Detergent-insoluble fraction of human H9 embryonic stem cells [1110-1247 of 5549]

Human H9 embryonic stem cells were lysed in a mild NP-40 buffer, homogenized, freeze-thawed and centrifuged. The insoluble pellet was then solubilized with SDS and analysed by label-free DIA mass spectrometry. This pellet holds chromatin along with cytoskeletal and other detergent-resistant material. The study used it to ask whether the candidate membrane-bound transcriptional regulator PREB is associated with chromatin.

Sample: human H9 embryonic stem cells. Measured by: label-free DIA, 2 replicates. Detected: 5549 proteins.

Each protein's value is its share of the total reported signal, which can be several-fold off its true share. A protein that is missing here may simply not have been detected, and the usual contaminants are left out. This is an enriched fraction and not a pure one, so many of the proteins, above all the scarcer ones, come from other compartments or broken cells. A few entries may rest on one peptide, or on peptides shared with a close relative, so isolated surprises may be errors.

{"rank": 1110, "symbol": "RPL22", "protein id": "P35268", "description": "Large ribosomal subunit protein eL22", "share (ppm)": 100}
{"rank": 1111, "symbol": "MAPRE1", "protein id": "Q15691", "description": "Microtubule-associated protein RP/EB family member 1", "share (ppm)": 100}
{"rank": 1112, "symbol": "POLR2A", "protein id": "P24928", "description": "DNA-directed RNA polymerase II subunit RPB1", "share (ppm)": 100}
{"rank": 1113, "symbol": "SRFBP1", "protein id": "Q8NEF9", "description": "Serum response factor-binding protein 1", "share (ppm)": 100}
{"rank": 1114, "symbol": "NEDD8", "protein id": "Q15843", "description": "Ubiquitin-like protein NEDD8", "share (ppm)": 100}
{"rank": 1115, "symbol": "NDUFV2", "protein id": "P19404", "description": "NADH dehydrogenase [ubiquinone] flavoprotein 2, mitochondrial", "share (ppm)": 100}
{"rank": 1116, "symbol": "MRPS31", "protein id": "Q92665", "description": "Small ribosomal subunit protein mS31", "share (ppm)": 100}
{"rank": 1117, "symbol": "GLUD1", "protein id": "P00367", "description": "Glutamate dehydrogenase 1, mitochondrial", "share (ppm)": 100}
{"rank": 1118, "symbol": "YARS1", "protein id": "P54577", "description": "Tyrosine--tRNA ligase, cytoplasmic", "share (ppm)": 100}
{"rank": 1119, "symbol": "KNOP1", "protein id": "Q1ED39", "description": "Lysine-rich nucleolar protein 1", "share (ppm)": 100}
{"rank": 1120, "symbol": "CWC22", "protein id": "Q9HCG8", "description": "Pre-mRNA-splicing factor CWC22 homolog", "share (ppm)": 100}
{"rank": 1121, "symbol": "PSAT1", "protein id": "Q9Y617", "description": "Phosphoserine aminotransferase", "share (ppm)": 100}
{"rank": 1122, "symbol": "GCSH", "protein id": "P23434", "description": "Glycine cleavage system H protein, mitochondrial", "share (ppm)": 100}
{"rank": 1123, "symbol": "RPL28", "protein id": "P46779", "description": "Large ribosomal subunit protein eL28", "share (ppm)": 100}
{"rank": 1124, "symbol": "CSNK2A2", "protein id": "P19784", "description": "Casein kinase II subunit alpha'", "share (ppm)": 100}
{"rank": 1125, "symbol": "GATD3", "protein id": "P0DPI2", "description": "Glutamine amidotransferase-like class 1 domain-containing protein 3, mitochondrial", "share (ppm)": 100}
{"rank": 1126, "symbol": "PFAS", "protein id": "O15067", "description": "Phosphoribosylformylglycinamidine synthase", "share (ppm)": 100}
{"rank": 1127, "symbol": "ATAD3A", "protein id": "Q9NVI7", "description": "ATPase family AAA domain-containing protein 3A", "share (ppm)": 100}
{"rank": 1128, "symbol": "NUP188", "protein id": "Q5SRE5", "description": "Nucleoporin NUP188", "share (ppm)": 100}
{"rank": 1129, "symbol": "CCDC71", "protein id": "Q8IV32", "description": "Coiled-coil domain-containing protein 71", "share (ppm)": 100}
{"rank": 1130, "symbol": "SOD1", "protein id": "P00441", "description": "Superoxide dismutase [Cu-Zn]", "share (ppm)": 100}
{"rank": 1131, "symbol": "TXNL1", "protein id": "O43396", "description": "Thioredoxin-like protein 1", "share (ppm)": 100}
{"rank": 1132, "symbol": "PSMD11", "protein id": "O00231", "description": "26S proteasome non-ATPase regulatory subunit 11", "share (ppm)": 100}
{"rank": 1133, "symbol": "PTBP3", "protein id": "O95758", "description": "Polypyrimidine tract-binding protein 3", "share (ppm)": 100}
{"rank": 1134, "symbol": "POLR2F", "protein id": "P61218", "description": "DNA-directed RNA polymerases I, II, and III subunit RPABC2", "share (ppm)": 100}
{"rank": 1135, "symbol": "SUGT1", "protein id": "Q9Y2Z0", "description": "Protein SGT1 homolog", "share (ppm)": 100}
{"rank": 1136, "symbol": "GRPEL1", "protein id": "Q9HAV7", "description": "GrpE protein homolog 1, mitochondrial", "share (ppm)": 100}
{"rank": 1137, "symbol": "METTL26", "protein id": "Q96S19", "description": "Methyltransferase-like 26", "share (ppm)": 100}
{"rank": 1138, "symbol": "NPTN", "protein id": "Q9Y639", "description": "Neuroplastin", "share (ppm)": 100}
{"rank": 1139, "symbol": "PTMS", "protein id": "P20962", "description": "Parathymosin", "share (ppm)": 100}
{"rank": 1140, "symbol": "GLO1", "protein id": "Q04760", "description": "Lactoylglutathione lyase", "share (ppm)": 100}
{"rank": 1141, "symbol": "UBP1", "protein id": "Q9NZI7", "description": "Upstream-binding protein 1", "share (ppm)": 100}
{"rank": 1142, "symbol": "TPM2", "protein id": "P07951", "description": "Tropomyosin beta chain", "share (ppm)": 100}
{"rank": 1143, "symbol": "VCAN", "protein id": "P13611", "description": "Versican core protein", "share (ppm)": 100}
{"rank": 1144, "symbol": "LARP1", "protein id": "Q6PKG0", "description": "La-related protein 1", "share (ppm)": 100}
{"rank": 1145, "symbol": "AK4", "protein id": "P27144", "description": "Adenylate kinase 4, mitochondrial", "share (ppm)": 99}
{"rank": 1146, "symbol": "YME1L1", "protein id": "Q96TA2", "description": "ATP-dependent zinc metalloprotease YME1L1", "share (ppm)": 99}
{"rank": 1147, "symbol": "AP2A1", "protein id": "O95782", "description": "AP-2 complex subunit alpha-1", "share (ppm)": 99}
{"rank": 1148, "symbol": "ETV6", "protein id": "P41212", "description": "Transcription factor ETV6", "share (ppm)": 99}
{"rank": 1149, "symbol": "REXO4", "protein id": "Q9GZR2", "description": "RNA exonuclease 4", "share (ppm)": 99}
{"rank": 1150, "symbol": "ZC3H15", "protein id": "Q8WU90", "description": "Zinc finger CCCH domain-containing protein 15", "share (ppm)": 99}
{"rank": 1151, "symbol": "THYN1", "protein id": "Q9P016", "description": "Thymocyte nuclear protein 1", "share (ppm)": 99}
{"rank": 1152, "symbol": "ZNF219", "protein id": "Q9P2Y4", "description": "Zinc finger protein 219", "share (ppm)": 99}
{"rank": 1153, "symbol": "TP53BP1", "protein id": "Q12888", "description": "TP53-binding protein 1", "share (ppm)": 99}
{"rank": 1154, "symbol": "CDC40", "protein id": "O60508", "description": "Pre-mRNA-processing factor 17", "share (ppm)": 99}
{"rank": 1155, "symbol": "PPP1CA", "protein id": "P62136", "description": "Serine/threonine-protein phosphatase PP1-alpha catalytic subunit", "share (ppm)": 99}
{"rank": 1156, "symbol": "FKBP10", "protein id": "Q96AY3", "description": "Peptidyl-prolyl cis-trans isomerase FKBP10", "share (ppm)": 99}
{"rank": 1157, "symbol": "CISD1", "protein id": "Q9NZ45", "description": "CDGSH iron-sulfur domain-containing protein 1", "share (ppm)": 98}
{"rank": 1158, "symbol": "GULP1", "protein id": "Q9UBP9", "description": "PTB domain-containing engulfment adapter protein 1", "share (ppm)": 98}
{"rank": 1159, "symbol": "TMED10", "protein id": "P49755", "description": "Transmembrane emp24 domain-containing protein 10", "share (ppm)": 98}
{"rank": 1160, "symbol": "MARCKS", "protein id": "P29966", "description": "Myristoylated alanine-rich C-kinase substrate", "share (ppm)": 98}
{"rank": 1161, "symbol": "CPSF2", "protein id": "Q9P2I0", "description": "Cleavage and polyadenylation specificity factor subunit 2", "share (ppm)": 98}
{"rank": 1162, "symbol": "CNPY2", "protein id": "Q9Y2B0", "description": "Protein canopy homolog 2", "share (ppm)": 98}
{"rank": 1163, "symbol": "PHF14", "protein id": "O94880", "description": "PHD finger protein 14", "share (ppm)": 98}
{"rank": 1164, "symbol": "DNAJA2", "protein id": "O60884", "description": "DnaJ homolog subfamily A member 2", "share (ppm)": 98}
{"rank": 1165, "symbol": "RBMS1", "protein id": "P29558", "description": "RNA-binding motif, single-stranded-interacting protein 1", "share (ppm)": 97}
{"rank": 1166, "symbol": "GPX1", "protein id": "P07203", "description": "Glutathione peroxidase 1", "share (ppm)": 97}
{"rank": 1167, "symbol": "NLE1", "protein id": "Q9NVX2", "description": "Notchless protein homolog 1", "share (ppm)": 97}
{"rank": 1168, "symbol": "LETM1", "protein id": "O95202", "description": "Mitochondrial proton/calcium exchanger protein", "share (ppm)": 97}
{"rank": 1169, "symbol": "LYN", "protein id": "P07948", "description": "Tyrosine-protein kinase Lyn", "share (ppm)": 97}
{"rank": 1170, "symbol": "COPA", "protein id": "P53621", "description": "Coatomer subunit alpha", "share (ppm)": 97}
{"rank": 1171, "symbol": "BCKDK", "protein id": "O14874", "description": "Branched-chain alpha-ketoacid dehydrogenase kinase", "share (ppm)": 97}
{"rank": 1172, "symbol": "POLR2B", "protein id": "P30876", "description": "DNA-directed RNA polymerase II subunit RPB2", "share (ppm)": 97}
{"rank": 1173, "symbol": "MRPS12", "protein id": "O15235", "description": "Small ribosomal subunit protein uS12m", "share (ppm)": 97}
{"rank": 1174, "symbol": "CPVL", "protein id": "Q9H3G5", "description": "Probable serine carboxypeptidase CPVL", "share (ppm)": 96}
{"rank": 1175, "symbol": "PPIL3", "protein id": "Q9H2H8", "description": "Peptidyl-prolyl cis-trans isomerase-like 3", "share (ppm)": 96}
{"rank": 1176, "symbol": "SDF2L1", "protein id": "Q9HCN8", "description": "Stromal cell-derived factor 2-like protein 1", "share (ppm)": 96}
{"rank": 1177, "symbol": "SURF6", "protein id": "O75683", "description": "Surfeit locus protein 6", "share (ppm)": 96}
{"rank": 1178, "symbol": "SURF4", "protein id": "O15260", "description": "Surfeit locus protein 4", "share (ppm)": 96}
{"rank": 1179, "symbol": "JUN", "protein id": "P05412", "description": "Transcription factor Jun", "share (ppm)": 95}
{"rank": 1180, "symbol": "PPP1R18", "protein id": "Q6NYC8", "description": "Phostensin", "share (ppm)": 95}
{"rank": 1181, "symbol": "GPI", "protein id": "P06744", "description": "Glucose-6-phosphate isomerase", "share (ppm)": 95}
{"rank": 1182, "symbol": "PHF10", "protein id": "Q8WUB8", "description": "PHD finger protein 10", "share (ppm)": 95}
{"rank": 1183, "symbol": "SAMM50", "protein id": "Q9Y512", "description": "Sorting and assembly machinery component 50 homolog", "share (ppm)": 95}
{"rank": 1184, "symbol": "HSD17B10", "protein id": "Q99714", "description": "3-hydroxyacyl-CoA dehydrogenase type-2", "share (ppm)": 95}
{"rank": 1185, "symbol": "KIF20A", "protein id": "O95235", "description": "Kinesin-like protein KIF20A", "share (ppm)": 95}
{"rank": 1186, "symbol": "PYCR2", "protein id": "Q96C36", "description": "Pyrroline-5-carboxylate reductase 2", "share (ppm)": 95}
{"rank": 1187, "symbol": "VGF", "protein id": "O15240", "description": "Neurosecretory protein VGF", "share (ppm)": 95}
{"rank": 1188, "symbol": "UQCRB", "protein id": "P14927", "description": "Cytochrome b-c1 complex subunit 7", "share (ppm)": 95}
{"rank": 1189, "symbol": "EIF3A", "protein id": "Q14152", "description": "Eukaryotic translation initiation factor 3 subunit A", "share (ppm)": 95}
{"rank": 1190, "symbol": "MLLT11", "protein id": "Q13015", "description": "Protein AF1q", "share (ppm)": 95}
{"rank": 1191, "symbol": "FAM136A", "protein id": "Q96C01", "description": "Protein FAM136A", "share (ppm)": 95}
{"rank": 1192, "symbol": "TCF20", "protein id": "Q9UGU0", "description": "Transcription factor 20", "share (ppm)": 95}
{"rank": 1193, "symbol": "NUP54", "protein id": "Q7Z3B4", "description": "Nucleoporin p54", "share (ppm)": 94}
{"rank": 1194, "symbol": "POLR1E", "protein id": "Q9GZS1", "description": "DNA-directed RNA polymerase I subunit RPA49", "share (ppm)": 94}
{"rank": 1195, "symbol": "GFPT1", "protein id": "Q06210", "description": "Glutamine--fructose-6-phosphate aminotransferase [isomerizing] 1", "share (ppm)": 94}
{"rank": 1196, "symbol": "TFCP2", "protein id": "Q12800", "description": "Alpha-globin transcription factor CP2", "share (ppm)": 94}
{"rank": 1197, "symbol": "PRDX2", "protein id": "P32119", "description": "Peroxiredoxin-2", "share (ppm)": 94}
{"rank": 1198, "symbol": "AASS", "protein id": "Q9UDR5", "description": "Alpha-aminoadipic semialdehyde synthase, mitochondrial", "share (ppm)": 94}
{"rank": 1199, "symbol": "HIC2", "protein id": "Q96JB3", "description": "Hypermethylated in cancer 2 protein", "share (ppm)": 94}
{"rank": 1200, "symbol": "KIF4A", "protein id": "O95239", "description": "Chromosome-associated kinesin KIF4A", "share (ppm)": 94}
{"rank": 1201, "symbol": "WDR12", "protein id": "Q9GZL7", "description": "Ribosome biogenesis protein WDR12", "share (ppm)": 94}
{"rank": 1202, "symbol": "TPT1", "protein id": "P13693", "description": "Translationally-controlled tumor protein", "share (ppm)": 94}
{"rank": 1203, "symbol": "MTHFD1L", "protein id": "Q6UB35", "description": "Monofunctional C1-tetrahydrofolate synthase, mitochondrial", "share (ppm)": 94}
{"rank": 1204, "symbol": "UTP15", "protein id": "Q8TED0", "description": "U3 small nucleolar RNA-associated protein 15 homolog", "share (ppm)": 94}
{"rank": 1205, "symbol": "BRD1", "protein id": "O95696", "description": "Bromodomain-containing protein 1", "share (ppm)": 93}
{"rank": 1206, "symbol": "LSR", "protein id": "Q86X29", "description": "Lipolysis-stimulated lipoprotein receptor", "share (ppm)": 93}
{"rank": 1207, "symbol": "DARS1", "protein id": "P14868", "description": "Aspartate--tRNA ligase, cytoplasmic", "share (ppm)": 93}
{"rank": 1208, "symbol": "WDR3", "protein id": "Q9UNX4", "description": "WD repeat-containing protein 3", "share (ppm)": 93}
{"rank": 1209, "symbol": "KIF2A", "protein id": "O00139", "description": "Kinesin-like protein KIF2A", "share (ppm)": 93}
{"rank": 1210, "symbol": "NDUFB11", "protein id": "Q9NX14", "description": "NADH dehydrogenase [ubiquinone] 1 beta subcomplex subunit 11, mitochondrial", "share (ppm)": 93}
{"rank": 1211, "symbol": "NOP10", "protein id": "Q9NPE3", "description": "H/ACA ribonucleoprotein complex subunit 3", "share (ppm)": 93}
{"rank": 1212, "symbol": "STRAP", "protein id": "Q9Y3F4", "description": "Serine-threonine kinase receptor-associated protein", "share (ppm)": 93}
{"rank": 1213, "symbol": "FLII", "protein id": "Q13045", "description": "Protein flightless-1 homolog", "share (ppm)": 93}
{"rank": 1214, "symbol": "LAMTOR1", "protein id": "Q6IAA8", "description": "Ragulator complex protein LAMTOR1", "share (ppm)": 93}
{"rank": 1215, "symbol": "MTA2", "protein id": "O94776", "description": "Metastasis-associated protein MTA2", "share (ppm)": 93}
{"rank": 1216, "symbol": "ATP6V1B2", "protein id": "P21281", "description": "V-type proton ATPase subunit B, brain isoform", "share (ppm)": 93}
{"rank": 1217, "symbol": "RACK1", "protein id": "P63244", "description": "Small ribosomal subunit protein RACK1", "share (ppm)": 92}
{"rank": 1218, "symbol": "CBX2", "protein id": "Q14781", "description": "Chromobox protein homolog 2", "share (ppm)": 92}
{"rank": 1219, "symbol": "EXOSC6", "protein id": "Q5RKV6", "description": "Exosome complex component MTR3", "share (ppm)": 92}
{"rank": 1220, "symbol": "PLEKHG3", "protein id": "A1L390", "description": "Pleckstrin homology domain-containing family G member 3", "share (ppm)": 92}
{"rank": 1221, "symbol": "RBM34", "protein id": "P42696", "description": "RNA-binding protein 34", "share (ppm)": 92}
{"rank": 1222, "symbol": "XAB2", "protein id": "Q9HCS7", "description": "Pre-mRNA-splicing factor SYF1", "share (ppm)": 92}
{"rank": 1223, "symbol": "NUCKS1", "protein id": "Q9H1E3", "description": "Nuclear ubiquitous casein and cyclin-dependent kinase substrate 1", "share (ppm)": 92}
{"rank": 1224, "symbol": "RAD23B", "protein id": "P54727", "description": "UV excision repair protein RAD23 homolog B", "share (ppm)": 92}
{"rank": 1225, "symbol": "BIRC5", "protein id": "O15392", "description": "Baculoviral IAP repeat-containing protein 5", "share (ppm)": 92}
{"rank": 1226, "symbol": "NMD3", "protein id": "Q96D46", "description": "60S ribosomal export protein NMD3", "share (ppm)": 92}
{"rank": 1227, "symbol": "CHMP2B", "protein id": "Q9UQN3", "description": "Charged multivesicular body protein 2b", "share (ppm)": 92}
{"rank": 1228, "symbol": "RAB5A", "protein id": "P20339", "description": "Ras-related protein Rab-5A", "share (ppm)": 92}
{"rank": 1229, "symbol": "PSMD1", "protein id": "Q99460", "description": "26S proteasome non-ATPase regulatory subunit 1", "share (ppm)": 92}
{"rank": 1230, "symbol": "MCM8", "protein id": "Q9UJA3", "description": "DNA helicase MCM8", "share (ppm)": 92}
{"rank": 1231, "symbol": "PRDX3", "protein id": "P30048", "description": "Thioredoxin-dependent peroxide reductase, mitochondrial", "share (ppm)": 91}
{"rank": 1232, "symbol": "FARSA", "protein id": "Q9Y285", "description": "Phenylalanine--tRNA ligase alpha subunit", "share (ppm)": 91}
{"rank": 1233, "symbol": "TMEM201", "protein id": "Q5SNT2", "description": "Transmembrane protein 201", "share (ppm)": 91}
{"rank": 1234, "symbol": "PPT1", "protein id": "P50897", "description": "Palmitoyl-protein thioesterase 1", "share (ppm)": 91}
{"rank": 1235, "symbol": "ABCF2", "protein id": "Q9UG63", "description": "ATP-binding cassette sub-family F member 2", "share (ppm)": 91}
{"rank": 1236, "symbol": "PIMREG", "protein id": "Q9BSJ6", "description": "Protein PIMREG", "share (ppm)": 91}
{"rank": 1237, "symbol": "SPINDOC", "protein id": "Q9BUA3", "description": "Spindlin interactor and repressor of chromatin-binding protein", "share (ppm)": 90}
{"rank": 1238, "symbol": "RPS27L", "protein id": "Q71UM5", "description": "Ribosomal protein eS27-like", "share (ppm)": 90}
{"rank": 1239, "symbol": "GADD45GIP1", "protein id": "Q8TAE8", "description": "Large ribosomal subunit protein mL64", "share (ppm)": 90}
{"rank": 1240, "symbol": "USP14", "protein id": "P54578", "description": "Ubiquitin carboxyl-terminal hydrolase 14", "share (ppm)": 90}
{"rank": 1241, "symbol": "HGH1", "protein id": "Q9BTY7", "description": "Protein HGH1 homolog", "share (ppm)": 90}
{"rank": 1242, "symbol": "TOMM70", "protein id": "O94826", "description": "Mitochondrial import receptor subunit TOM70", "share (ppm)": 90}
{"rank": 1243, "symbol": "NTPCR", "protein id": "Q9BSD7", "description": "Cancer-related nucleoside-triphosphatase", "share (ppm)": 90}
{"rank": 1244, "symbol": "PAWR", "protein id": "Q96IZ0", "description": "PRKC apoptosis WT1 regulator protein", "share (ppm)": 90}
{"rank": 1245, "symbol": "HSPG2", "protein id": "P98160", "description": "Basement membrane-specific heparan sulfate proteoglycan core protein", "share (ppm)": 90}
{"rank": 1246, "symbol": "STAT1", "protein id": "P42224", "description": "Signal transducer and activator of transcription 1-alpha/beta", "share (ppm)": 90}
{"rank": 1247, "symbol": "NCBP3", "protein id": "Q53F19", "description": "Nuclear cap-binding protein subunit 3", "share (ppm)": 90}